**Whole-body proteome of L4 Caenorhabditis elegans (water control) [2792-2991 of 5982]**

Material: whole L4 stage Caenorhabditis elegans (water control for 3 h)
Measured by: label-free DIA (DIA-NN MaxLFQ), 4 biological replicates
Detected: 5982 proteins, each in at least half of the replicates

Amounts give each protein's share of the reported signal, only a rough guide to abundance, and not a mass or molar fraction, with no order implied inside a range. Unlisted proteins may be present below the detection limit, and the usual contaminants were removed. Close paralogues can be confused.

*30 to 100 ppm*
adbp-1 (Adr-2-binding protein 1); B0035.1b (BED-type domain-containing protein); C01B4.6 (Aldose 1-epimerase); C09G12.9; C10G8.8a; C14F11.5a (SHSP domain-containing protein); C15H9.8a (Peroxisomal assembly protein PEX3); C23H3.9b (Lactamase_B domain-containing protein); C25A1.5 (Fatty acid 2-hydroxylase); C25G6.2 (Tetraspanin); C34H4.4 (Col_cuticle_N domain-containing protein); C36B1.1c (Endostatin domain-containing protein); C37H5.5 (Nucleolar complex protein 3 homolog); C39B5.5 (Cystatin); C39H7.4; C42C1.10; C42D4.8 (DNA-directed RNA polymerase subunit); C48B4.10 (Uncharacterized protein C48B4.10); C49A9.2; C55A6.5; coa-7 (Cytochrome c oxidase assembly factor 7 homolog); ctg-1 (Protein ctg-1); D2030.1 (alpha-1,2-Mannosidase); dcap-1 (mRNA-decapping enzyme 1); dnj-1 (DnaJ homolog subfamily B member 1); dpy-31 (Zinc metalloproteinase dpy-31); E01A2.10 (SGL domain-containing protein); E03G2.3; eat-17 (Rab GTPase-activating protein eat-17); exc-13 (Excretory canal abnormal exc-13).
F01E11.1 (Glucuronosyltransferase); F02E9.1; F10D2.2a (Glucuronosyltransferase); F10E7.4 (Spondin-1); F15D4.3 (Reactive oxygen species modulator 1); F15E6.2a (ShKT domain-containing protein); F18C12.2a (J domain-containing protein); F18C5.3 (DRIM domain-containing protein); F21D5.2a (OTU domain-containing protein); F25B4.7 (ADP\/ATP translocase); F25B5.3 (Putative cytosolic 5'-nucleotidase 3); F25D1.5; F29B9.10; F30H5.3; F35B12.7; F37C4.6a (Amino_oxidase domain-containing protein); F40E3.2; F43G9.5 (Cleavage and polyadenylation specificity factor subunit 5); F44B9.8 (Probable replication factor C subunit 5); F44E2.6 (Probable methionine-R-sulfoxide reductase B); F54D7.2; F55F10.1b (Midasin); F57B9.9; fbxl-3 (Putative RNA-binding protein EEED8.10); ges-1 (Gut esterase 1); gos-28 (Golgi SNAP receptor complex member 1); H37A05.1 (LNS2 domain-containing protein); K08D8.6a (CUB_2 domain-containing protein); K08E7.1 (TLDc domain-containing protein); K12D12.2.
M01F1.4a; M03F8.3a; M110.5a (PID domain-containing protein); M79.2 (PlsC domain-containing protein); mca-1 (Plasma membrane calcium-transporting ATPase mca-1); mpk-1 (Mitogen-activated protein kinase mpk-1); mtp-18 (Mitochondrial fission process protein 1); nekl-3 (Serine/threonine-protein kinase nekl-3); nft-1 (Nitrilase and fragile histidine triad fusion protein NitFhit); nhx-2 (Na(+)/H(+) exchanger protein 2); patr-1 (Protein PAT1 homolog 1); pcp-5 (Prolyl carboxy peptidase like protein 5); pdxk-1 (Putative pyridoxal kinase); pir-2 (Probable tyrosine-protein phosphatase pir-2); pmk-3 (Mitogen-activated protein kinase pmk-3); pph-4.1 (Serine/threonine-protein phosphatase 4 catalytic subunit 1); ptp-2 (Tyrosine-protein phosphatase non-receptor type ptp-2); R119.3; R11G1.6a; rha-1 (ATP-dependent RNA helicase A); rnp-1 (RNA-binding protein rnp-1); snt-1 (Synaptotagmin-1); spr-2 (Suppressor of presenilin-2); T01D1.3; T04C9.4a (LIM zinc-binding domain-containing protein); T11F9.9 (Col_cuticle_N domain-containing protein); T21B10.3; T22A3.2a (SHSP domain-containing protein); T24G10.2 (SWIB\/MDM2 domain-containing protein); T24H10.6 (Dynein light chain roadblock).
T28D6.3; tat-5 (Probable phospholipid-transporting ATPase tat-5); ttb-1 (Transcription initiation factor IIB); ttr-33 (Transthyretin-like protein 33); W05B5.1a; Y111B2A.4a; Y38F2AL.1; Y39B6A.34 (COA8 family protein Y39B6A.34, mitochondrial); Y39B6A.3a (Fe-S_biosyn domain-containing protein); Y41E3.1a; Y48G10A.3; Y48G8AL.13a (TLC domain-containing protein); Y48G9A.8 (PIPK domain-containing protein); Y53H1B.2; Y54E10A.2 (Conserved oligomeric Golgi complex subunit 1); Y54E2A.4a (SEC63 domain-containing protein); Y66H1A.6a (Myosin motor domain-containing protein); Y71H2AM.15a (AIP3 domain-containing protein); Y71H2AM.20a (Serine\/threonine-protein phosphatase 2A activator); Y71H2AM.9 (Zinc transporter 9); Y71H2B.7; Y95D11A.1 (39S ribosomal protein L52, mitochondrial); ZC262.2 (Uncharacterized protein ZC262.2); ZC416.6a (Leuk-A4-hydro_C domain-containing protein); ZC434.4 (Ribosomal RNA-processing protein 7 homolog); ZC513.4 (Valine--tRNA ligase); ZK1128.1 (Protein arginine methyltransferase NDUFAF7 homolog, mitochondrial); znf-593 (Zinc finger protein 593 homolog).

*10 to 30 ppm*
B0513.3a (60S ribosomal protein L29); C01G10.9 (Methylthioribose-1-phosphate isomerase); C03G6.19 (SERPIN domain-containing protein); C09F9.3e (Glutaminase); C10G11.5a; C11H1.9 (CRAL-TRIO domain-containing protein); C18D11.3; C29E4.15; C34F6.1; C36A4.2 (Cytochrome P450 family).
C44C1.4; C49A9.6; C56A3.5; cav-1 (Caveolin-1); ccct-1 (Coiled-coil and C2 domain-containing protein 1-like); cdl-1 (Histone RNA hairpin-binding protein); clpf-1 (Protein clpf-1); crn-1 (Flap endonuclease 1); dph-2 (2-(3-amino-3-carboxypropyl)histidine synthase subunit 2); F01D5.6.
F01G10.3a; F15E11.12a (PUD1_2 domain-containing protein); F33A8.4; F35E12.10 (CUB_2 domain-containing protein); F36A2.13; F36F2.4 (t-SNARE coiled-coil homology domain-containing protein); F36H1.2a (KAP NTPase domain-containing protein); F42G9.5a (Aldedh domain-containing protein); F43G9.2a (LysM domain-containing protein); F44B9.5 (Lipid droplet-regulating VLDL assembly factor AUP1 homolog).
F46F6.2c (Protein kinase C); F52G2.2a (RSD-2 domain-containing protein); F53F8.5 (SAM domain-containing protein); F54C9.9 (Protein KRI1 homolog); F56A4.2 (C-type lectin domain-containing protein); F58B3.6; F58H1.3 (Enolase-phosphatase E1); K07A1.2 (dUTP diphosphatase); K08E4.6 (GOLD domain-containing protein); K09A9.3.
K09D9.2 (Cytochrome P450 family); morc-1 (ATPase morc-1); mrck-1 (Serine/threonine-protein kinase mrck-1); mrpl-35 (Large ribosomal subunit protein bL35m); nhl-1 (RING finger protein nhl-1); npp-22 (Nucleoporin ndc-1); pfas-1 (Probable phosphoribosylformylglycinamidine synthase); pho-11 (Putative acid phosphatase 11); pxl-1 (Paxillin homolog 1); R02F2.7.
R05D7.4 (AB hydrolase-1 domain-containing protein); R12E2.12; R13A5.6; R144.11; rfl-1 (NEDD8-activating enzyme E1 catalytic subunit); smrd-1 (SWI/SNF-related matrix-associated actin-dependent regulator of chromatin subfamily A containing DEAD/H box 1 homolog); syx-3 (Putative syntaxin-3); T01B10.2; T01H8.2 (L-serine ammonia-lyase); T04B8.5a.
T13H5.4 (Matrin-type domain-containing protein); T14G10.3; T14G10.7; T19C3.4 (Uncharacterized protein T19C3.4); T23B3.2; T23G5.2 (CRAL-TRIO domain-containing protein T23G5.2); T27D12.2a (Chloride channel protein); ugt-47 (Putative UDP-glucuronosyltransferase ugt-47); W04B5.3a (Galectin domain-containing protein); Y105C5B.9 (Phytanoyl-CoA dioxygenase domain-containing protein 1 homolog).
Y105E8A.3; Y12A6A.1; Y32F6B.1 (Solute carrier organic anion transporter family member); Y38F2AR.3a; Y39C12A.1 (SAM domain-containing protein); Y47A7.1; Y51A2D.10a; Y65B4A.8 (CTP_transf_like domain-containing protein); Y67H2A.7a (Peptidase_M3 domain-containing protein); Y97E10AR.6 (BSD domain-containing protein).
ZK270.1 (SSD domain-containing protein); ZK742.3 (Oxidored_FMN domain-containing protein).